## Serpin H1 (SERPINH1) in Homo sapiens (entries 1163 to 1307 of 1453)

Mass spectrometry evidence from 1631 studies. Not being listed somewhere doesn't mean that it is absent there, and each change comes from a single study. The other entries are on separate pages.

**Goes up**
formalin-fixed paraffin-embedded tissue from colorectal cancer patients | primary colorectal cancer tumour vs normal colon tissue | 2.1-fold (n=16)
colon tissue of patients with metastatic colorectal cancer | primary colorectal carcinoma vs normal adjacent mucosa | 3.4-fold (n=4)
colon tissue from colorectal cancer patients | colorectal cancer tumor vs adjacent normal tissue | 2.4-fold (n=45)
colorectal carcinoma tissue vs colorectal adenoma tissue | colorectal cancer vs adenoma | 2.2-fold (n=30)
colorectal adenocarcinoma tissue of colorectal cancer patients vs colonic mucosa of colorectal cancer patients | colorectal adenocarcinoma vs matched benign colonic mucosa | 2.8-fold (n=15)
cultured human cancer cells carrying mutant p53 R273H | p62 knockdown vs control shRNA | 1.7-fold (n=2)
cultured human cancer cells carrying mutant p53 R273H | p53 and p62 double knockdown vs control shRNA | 1.8-fold (n=2)
human cultured cell line | 17-AAG vs DMSO, in wild-type cells | 1.8-fold (n=3)
human cultured cell line | 17-AAG vs DMSO, in CHIP knockout cells | 1.9-fold (n=3)
cultured human cells | FBL knockdown vs scrambled control, 48 h | 1.3-fold (n=3)
cultured human cells | FBL knockdown vs scrambled control, 96 h | 1.5-fold (n=3)
cultured human cells | STM METTL3 inhibitor vs DMSO | 1.5-fold (n=4)
esophageal biopsies from people | active eosinophilic esophagitis vs controls without active disease | 1.7-fold (n=15)
esophageal biopsies from humans | Barrett's esophagus vs normal esophagus | 3.5-fold (n=5)
human EW-1 Ewing sarcoma cells with doxycycline-inducible EWSR1-FLI1 shRNA | doxycycline-induced EWSR1-FLI1 knockdown vs untreated | 2-fold (n=3)
human EW-22 Ewing sarcoma cells with doxycycline-inducible EWSR1-FLI1 shRNA | doxycycline-induced EWSR1-FLI1 knockdown vs untreated | 1.6-fold (n=3)
human EW-3 Ewing sarcoma cells with doxycycline-inducible EWSR1-ERG shRNA | doxycycline-induced EWSR1-ERG knockdown vs untreated | 1.7-fold (n=3)
laser-microdissected epithelial cells from human fallopian tube lesions and high-grade serous carcinoma | invasive carcinoma vs FOXJ1-negative epithelium | 2.8-fold (n=6)
human HAP1 cells | USP18 knockout vs wild type, both treated with IFN | 1.6-fold (n=3)
human HEK293 cells | MRPS27 knockout vs wild type | 2.9-fold (n=4)
human HEK293 cells | ATP5F1B knockout vs wild type | 2.2-fold (n=3)
human HEK293T cells | chronic heat stress 39 °C for 1 day vs 37 °C, wild type | 2.3-fold (n=3)
human HEK293T cells | chronic heat stress 39 °C for 4 days vs 37 °C, wild type | 2.6-fold (n=3)
human HEK293T cells | chronic heat stress 39 °C for 1 day vs 37 °C, Hsp90α knockout | 1.9-fold (n=3)
human HEK293T cells | chronic heat stress 39 °C for 4 days vs 37 °C, Hsp90α knockout | 3.8-fold (n=3)
human HEK293T cells | chronic heat stress 39 °C for 4 days vs 37 °C, Hsp90β knockout | 1.9-fold (n=3)
human HEK293T cells | DMAC1 knockout vs wild type | 1.6-fold (n=3)
human HEK293T cells | MG132 vs DMSO in complete medium | 1.5-fold (n=4)
human HEK293T cells | MG132 vs DMSO in cysteine-free medium | 3-fold (n=4)
CD34-positive hematopoietic stem cells from mobilized peripheral blood of healthy donors, expanded in vitro | 14 days on 3D PDMS scaffolds vs day 0 | 1.6-fold (n=4)
hepatic progenitor cells (day 9 of differentiation) derived from human embryonic stem cells | HNF4A SUMO consensus motif mutant (K365R, D367A) vs wild type, at day 9 | 1.6-fold (n=4)
human HFFF-TERT fibroblasts, cell-surface glycoprotein enrichment | vaccinia virus infection (18 h) vs mock | 1.9-fold (n=2)
human HG-3 chronic lymphocytic leukaemia cells, fludarabine-resistance model 3 (doubling exposure) | fludarabine-resistant vs sensitive cells, both with DMSO | 1.8-fold (n=4)
human HL-60 acute myeloid leukemia cells | venetoclax-azacitidine resistant subline vs parental | 3.6-fold (n=4)
human HT-1080 fibrosarcoma cells | RSL3 vs vehicle (DMSO) | 1.3-fold (n=3)
proliferative early-passage human IMR90 lung fibroblasts | DMAG-17 (3 days) vs untreated | 1.7-fold (n=3)
proliferative early-passage human IMR90 lung fibroblasts | serum starvation (0.01% FBS, 1 day) vs complete medium | 1.6-fold (n=3)
induced hepatocytes differentiated from human iPSCs in culture vs human induced pluripotent stem cells | induced hepatocytes vs iPSCs, both control | 2.3-fold (n=5)
day-12 induced neurons derived from human H9 embryonic stem cells | FAM134A/B/C and TEX264 quadruple knockout vs wild type | 1.3-fold (n=3)
day-12 induced neurons derived from human H9 embryonic stem cells | FAM134A/B/C, TEX264 and CCPG1 quintuple knockout vs wild type | 1.5-fold (n=3)
day-12 induced neurons derived from human H9 embryonic stem cells | ATG12 knockout vs wild type | 1.3-fold (n=3)
human H9 embryonic stem cell-derived induced neurons at day 20 of differentiation | ATG12 knockout vs wild type | 1.8-fold (n=4)
human H9 embryonic stem cell-derived induced neurons at day 20 of differentiation | penta ER-phagy receptor knockout vs wild type | 1.4-fold (n=4)
laser-microdissected inner epidermis (excluding stratum corneum) of human skin biopsies | lesional psoriasis skin vs healthy control skin | 1.8-fold (n=8)
intestinal biopsies (ileum or colon) from newly diagnosed, treatment-naive patients and healthy controls | Crohn's disease vs healthy control | 2.1-fold (n=67)
decellularized extracellular matrix deposited by iPSC-derived cardiac fibroblasts | pro-fibrotic conditions (no bFGF, higher seeding density) vs control (bFGF) | 3-fold (n=3)
human iPSC-derived endothelial cells vs human induced pluripotent stem cells | iPSC-derived endothelial cells (day 21) vs undifferentiated iPSCs | 3.4-fold (n=3)
human iPSC-derived (KOLF2.1J) neurons differentiated for 21 days | H1N1 (MOI 5, 5 days) vs mock infection | 1.5-fold (n=3)
human Ff-I01 iPSCs differentiated into hepatocyte-like cells in 2D culture | day 7 of differentiation vs day 0 iPSCs | 1.8-fold (n=3)
human Ff-I01 iPSCs differentiated into hepatocyte-like cells in 2D culture | day 9 of differentiation vs day 0 iPSCs | 1.8-fold (n=3)
human Ff-I01 iPSCs differentiated into hepatocyte-like cells in 2D culture | day 11 of differentiation vs day 0 iPSCs | 3.1-fold (n=3)
human Ff-I01 iPSCs differentiated into hepatocyte-like cells in 2D culture | day 13 of differentiation vs day 0 iPSCs | 5.3-fold (n=3); this study has 2 more such comparisons
human JeKo-1 mantle cell lymphoma cells with CRISPR activation | CTL019 CAR-T cells (3 days) vs no CAR-T cells, non-targeting control | 1.7-fold (n=3)
human Jurkat T cells | C646 (20 µM) vs DMSO | 8.2-fold (n=3)
human K029A melanoma cells | chronic BRAF-inhibitor resistant vs parental, both DMSO-treated | 13-fold (n=3)
immortalized human KM155C25 skeletal muscle satellite cells | differentiation day 4 (96 h) vs proliferating myoblasts (day -1) | 1.5-fold (n=3)
liver tissue from patients with hepatocellular carcinoma | hepatocellular carcinoma tumor vs adjacent non-tumor tissue | 2.3-fold (n=124)
liver tissue of hepatocellular carcinoma patients | hepatocellular carcinoma tumor vs matched adjacent non-tumor tissue | 1.7-fold (n=8)
formalin-fixed paraffin-embedded liver tissue from patients with hepatocellular carcinoma | lymphocyte-rich hepatocellular carcinoma vs adjacent normal tissue | 1.8-fold (n=13)
immune cell-depleted cell pellets (tumor, hepatocyte and stromal cells) from liver tissue of patients with hepatocellular carcinoma | hepatocellular carcinoma tumor vs adjacent non-tumorous liver | 2-fold (n=29)
RIPA-soluble protein fraction of human liver tissue | severe alcohol-related hepatitis vs healthy liver | 2.4-fold (n=11)
human LNCaP cells | compound T (48 h) vs DMSO | 1.9-fold (n=3)
surgically resected lung tissue from lung adenocarcinoma patients | lung adenocarcinoma vs matched adjacent normal lung | 3.3-fold (n=22)
lung tissue of non-small cell lung cancer patients | lung tumor vs normal tumor-adjacent tissue | 1.8-fold (n=25)
primary non-small cell lung tumours from patients | squamous cell carcinoma vs adenocarcinoma | 1.6-fold (n=24)
monocyte-derived myeloid cells from healthy human blood donors vs monocytes from healthy human blood donors | M1 macrophages vs monocytes | 2.7-fold (n=3)
monocyte-derived myeloid cells from healthy human blood donors vs monocytes from healthy human blood donors | M2 macrophages vs monocytes | 2.2-fold (n=3)
human MCF10A cells | TGF-β1 (10 days) vs untreated | 1.8-fold (n=2)
human MDA-MB-231 breast cancer cells | palbociclib (7 days) vs DMSO, in serum-containing medium | 1.6-fold (n=2)
human MDA-MB-231 breast cancer cells | palbociclib (7 days) vs DMSO, serum-free medium for the last 24 h | 1.7-fold (n=3)
human MM.1S multiple myeloma cells | pomalidomide (24 h) vs DMSO | 3.4-fold (n=2)
human MM.1S multiple myeloma cells | YKL-06-102 (24 h) vs DMSO | 2.7-fold (n=2)
human MM.1S multiple myeloma cells | E14 (1 µM, 18 h) vs DMSO | 1.8-fold (n=4)
surface proteins of human monocyte-derived macrophages differentiated in culture from CD14+ blood monocytes | interferon gamma (M1 polarisation) vs M-CSF-only control | 1.6-fold (n=2)
surface proteins of human monocyte-derived macrophages differentiated in culture from CD14+ blood monocytes | interleukin-4 (M2a polarisation) vs M-CSF-only control | 1.8-fold (n=2)
primary human myotubes differentiated in culture from skeletal muscle myoblasts in serum-free medium | day 10 vs day 1 of differentiation, with IGF1 | 1.5-fold (n=4)
human OCI-Ly18 diffuse large B cell lymphoma cells | DOT1L inhibitor plus EZH2 inhibitor vs DMSO | 1.5-fold (n=4)
human OCI-Ly8 diffuse large B cell lymphoma cells | DOT1L inhibitor vs DMSO | 1.8-fold (n=4)
human OCI-Ly8 diffuse large B cell lymphoma cells | EZH2 inhibitor vs DMSO | 1.5-fold (n=4)
human OCI-Ly8 diffuse large B cell lymphoma cells | DOT1L inhibitor plus EZH2 inhibitor vs DMSO | 2.2-fold (n=4)
human OPM2 multiple myeloma cells | 3 nM carfilzomib (16 h) vs DMSO | 1.5-fold (n=3)
formalin-fixed paraffin-embedded pancreas tissue from people | acinar cell carcinoma vs normal | 2.9-fold (n=9)
formalin-fixed paraffin-embedded pancreas tissue from people | pancreatoblastoma vs normal | 5.1-fold (n=9)
formalin-fixed paraffin-embedded pancreas tissue from people | pancreatic ductal adenocarcinoma vs normal | 12-fold (n=9)
human PaTu-8902 pancreatic cancer cells | 500 nM brequinar (7 days) vs DMSO | 1.4-fold (n=3)
human PaTu-8902 pancreatic cancer cells | 5 uM brequinar (7 days) vs DMSO | 1.4-fold (n=3)
laser-microdissected cells from formalin-fixed prostate tissue of a patient with signet ring cell carcinoma | signet ring carcinoma cells vs non-cancerous epithelial cells | 2.5-fold (n=3)
right ventricular myocardium of human hearts | HFrEF with right ventricular dysfunction vs non-failing donor hearts | 1.6-fold (n=10)
FFPE salivary gland tissue from patients | salivary duct carcinoma vs non-tumoral tissue | 9.7-fold (n=3)
human SH-SY5Y neuroblastoma cells | FT671 vs DMSO, undifferentiated | 1.9-fold (n=3)
human SH-SY5Y neuroblastoma cells | retinoic acid in 10% FBS for 6 days vs undifferentiated | 1.9-fold (n=3)
human SH-SY5Y neuroblastoma cells | retinoic acid then retinoic acid plus TPA in 10% FBS for 6 days vs undifferentiated | 1.6-fold (n=3)
human SH-SY5Y neuroblastoma cells | differentiation for 10 days vs undifferentiated, wild type | 1.6-fold (n=3)
pooled type II muscle fibers from skeletal muscle of men | 8 weeks of resistance training vs before training, type II fibers | 1.5-fold (n=12)
pooled type II muscle fibers from skeletal muscle of women | 8 weeks of resistance training vs before training, type II fibers | 1.5-fold (n=12)
pooled Type I muscle fibres from vastus lateralis of young men in the resistance training group | after vs before 4 weeks of resistance training | 2-fold (n=10)
normal skin tissue adjacent to keloid scars from patients | keloid scar vs adjacent normal skin | 5.9-fold (n=6)
full-thickness skin biopsies from leg wounds of healthy older adults | 7 days after wounding vs 1 day after wounding | 1.5-fold (n=14)
patient-derived SU-DIPGXIII diffuse midline glioma cells | FB23-2 (8 µM, 24 h) vs DMSO | 1.9-fold (n=3)
human SW620 colorectal cancer cells | oxaliplatin vs untreated, both with scramble siRNA | 2.6-fold (n=3)
human SW620 colorectal cancer cells | oxaliplatin vs untreated, both with OGT knockdown | 1.9-fold (n=3)
in vitro stimulated primary human T cells | chronic vs acute stimulation at day 6 | 2.7-fold (n=3)
in vitro stimulated primary human T cells | chronic vs acute stimulation at day 8 | 5.3-fold (n=3)
PMA-differentiated human THP-1 macrophages vs human THP-1 cells | PMA-differentiated M0 macrophages vs undifferentiated THP-1 monocytes | 2-fold (n=3)
human U251 glioblastoma cells under continuous temozolomide treatment | temozolomide for 3 days vs untreated | 1.5-fold (n=5)
human U251 glioblastoma cells under continuous temozolomide treatment | temozolomide for 6 days vs untreated | 2.8-fold (n=5)
human U251 glioblastoma cells under continuous temozolomide treatment | temozolomide for 10 days vs untreated | 1.9-fold (n=5)
uterine fibroid tissue from women undergoing surgery vs uterine myometrium tissue from women undergoing surgery for uterine fibroids | fibroid vs myometrium | 1.5-fold (n=39)

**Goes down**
human 22Rv1 prostate cancer cells vs human RWPE-1 benign prostate epithelial cells | 22Rv1 prostate cancer cells vs benign RWPE-1 cells, both in MEM | 2.7-fold (n=3)
human A1847 ovarian cancer cells | dBET6-resistant vs parental | 3.2-fold (n=4)
human A1847 ovarian cancer cells | thalidomide-degrader-resistant vs parental | 2-fold (n=4)
primary human brain astrocytes cultured from healthy cortical tissue | SARS-CoV-2 infection vs mock | 1.7-fold (n=3)
primary human brain astrocytes cultured from healthy cortical tissue | HIV-1 and SARS-CoV-2 co-infection vs mock | 1.6-fold (n=3)
concentrated conditioned medium of human bone marrow-derived multipotent stromal cells cultured in serum-free medium | CHIR99021 vs untreated | 1.5-fold (n=4)
human Caki-1 clear cell renal carcinoma cells | ERRα shRNA knockdown vs control shRNA | 2.5-fold (n=3)
human cerebral organoids derived from stem cells | day 25 vs day 0 of differentiation | 1.4-fold (n=4)
human cerebral organoids derived from stem cells | day 43 vs day 0 of differentiation | 2-fold (n=4)
human cerebral organoids derived from stem cells | day 70 vs day 0 of differentiation | 2.7-fold (n=4)
human cerebral organoids derived from stem cells | day 120 vs day 0 of differentiation | 2.8-fold (n=4)
cortical neurons differentiated from human induced pluripotent stem cells vs neural progenitor cells differentiated from human induced pluripotent stem cells | neurons vs neural progenitor cells | 3.8-fold (n=6)
10-week cortical organoids differentiated from human induced pluripotent stem cells vs human induced pluripotent stem cells (UCLiOO017-A-1 line) | cortical organoids (IDMA medium) vs undifferentiated iPSCs | 12-fold (n=3)
10-week cortical organoids differentiated from human induced pluripotent stem cells vs human induced pluripotent stem cells (UCLiOO017-A-1 line) | cortical organoids (BrainPhys medium) vs undifferentiated iPSCs | 11-fold (n=3)
human neural stem cells differentiated in culture for 14 days vs human neural stem cells in culture | 14 days of differentiation (PBS) vs undifferentiated | 4.1-fold (n=3)
conditioned medium of human DiFi colorectal cancer cells | 3D bioreactor vs 2D plate culture, supermeres | 4.2-fold (n=3)
patient-derived GNS166 glioma stem cells | 5 µM DDI199 (48 h) vs untreated | 1.7-fold (n=3)
patient-derived GNS166 glioma stem cells cultured as adherent neural stem cell cultures | 5 µM FRB44 vs untreated | 2.3-fold (n=4)
patient-derived GNS166 glioma stem cells cultured as adherent neural stem cell cultures | 5 µM FRB56 vs untreated | 2.3-fold (n=4)
human HaCaT keratinocyte cell line | UVA irradiation (24 h) vs unirradiated | 1.9-fold (n=5)
hepatic progenitor cells (day 9 of differentiation) derived from human embryonic stem cells | HNF4A DNA-binding domain deletion vs wild type, at day 9 | 1.7-fold (n=4)
human HFF-1 foreskin fibroblasts | HCMV infection (72 h) vs mock, in wild-type cells | 1.7-fold (n=4)
human HT-1080 fibrosarcoma cells | miR-940 overexpression vs control pre-miR transfection | 1.6-fold (n=4)
human HT-1080 cells | PSTK knockout vs wild type | 1.6-fold (n=5)
human HT-29 colorectal adenocarcinoma cells | 25 µM mitragynine (24 h) vs DMSO vehicle | 1.6-fold (n=5)
human IMR-32 neuroblastoma cells stably transduced with shRNA lentivirus | PHLDA1 silencing vs control shRNA | 1.7-fold (n=5)
human hiPSC-derived Ngn2-induced neurons vs human hiPSCs | Ngn2-induced neurons (18 days) vs hiPSCs | 4.8-fold (n=2)
H9 human embryonic stem cells differentiating into induced neurons by NGN2 induction | day 2 vs day 0 of neuronal differentiation | 1.4-fold (n=2)
H9 human embryonic stem cells differentiating into induced neurons by NGN2 induction | day 4 vs day 0 of neuronal differentiation | 2.1-fold (n=2)
H9 human embryonic stem cells differentiating into induced neurons by NGN2 induction | day 6 vs day 0 of neuronal differentiation | 2.2-fold (n=2)
H9 human embryonic stem cells differentiating into induced neurons by NGN2 induction | day 8 vs day 0 of neuronal differentiation | 2.2-fold (n=2); this study has 2 more such comparisons
human iPSC-derived NGN2-induced glial-free excitatory neurons (igNeurons) differentiated from iPSCs | 9 days of differentiation vs undifferentiated iPSCs | 4.8-fold (n=3)
human iPSC-derived NGN2-induced glial-free excitatory neurons (igNeurons) differentiated from iPSCs | day 15 vs day 9 of differentiation | 3.6-fold (n=3)
human iPSC-derived NGN2-induced glial-free excitatory neurons (igNeurons) differentiated from iPSCs | day 21 vs day 15 of differentiation | 2.4-fold (n=3)
human iPSC-derived NGN2-induced glial-free excitatory neurons (igNeurons) differentiated from iPSCs | day 40 neurons vs undifferentiated iPSCs | 110-fold (n=3)
human iPSC-derived cells carrying doxycycline-inducible NGN2, cultured feeder-free | day 7 of neuronal induction vs undifferentiated iPSCs | 4.3-fold (n=3)
human iPSC-derived cells carrying doxycycline-inducible NGN2, cultured feeder-free | day 14 of neuronal induction vs undifferentiated iPSCs | 3.5-fold (n=3)